# Protein phosphatase 1 regulatory subunit 42 (Ppp1r42) in Mus musculus

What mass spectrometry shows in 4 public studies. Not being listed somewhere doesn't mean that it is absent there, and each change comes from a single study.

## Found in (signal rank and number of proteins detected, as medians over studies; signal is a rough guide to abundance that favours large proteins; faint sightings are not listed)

  round spermatids  rank 3200 of 7000 (1 study)
  Ba/F3 cells  rank 3400 of 5700 (1 study)
  CD4+ T cells  rank 4200 of 7100 (1 study)

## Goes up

  Ba-EVs (periodontitis model) vs control EVs — extracellular vesicles from mouse macrophage cultures — 1.3x (n=3)